**AcrB/AcrD family multidrug resistance protein (BT_3338) in Bacteroides thetaiotaomicron**

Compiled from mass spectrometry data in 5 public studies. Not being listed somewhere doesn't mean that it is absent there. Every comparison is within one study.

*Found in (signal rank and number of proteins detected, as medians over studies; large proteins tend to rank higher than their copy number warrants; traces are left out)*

* cultured cells; rank 530 of 1900 (4 studies, 410 to 670)
* cultured cells (Bacteroides thetaiotaomicron with Agathobacter rectalis); rank 760 of 2000 (1 study)

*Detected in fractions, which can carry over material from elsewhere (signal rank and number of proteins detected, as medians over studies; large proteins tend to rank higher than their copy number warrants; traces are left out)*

* cultured cells, membranes; rank 76 of 3200 (1 study)

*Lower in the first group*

* egg-white protein vs glucose as sole carbon source [Bacteroides thetaiotaomicron VPI-5482 cultures in minimal medium]: 1.9x (n=3)
* rokA (glucokinase) deletion vs wild type [whole cells of Bacteroides thetaiotaomicron VPI-5482]: 1.9x (n=5)
* rokA deletion in ppGpp0 background vs ppGpp0 alone [whole cells of Bacteroides thetaiotaomicron VPI-5482]: 1.7x (n=6)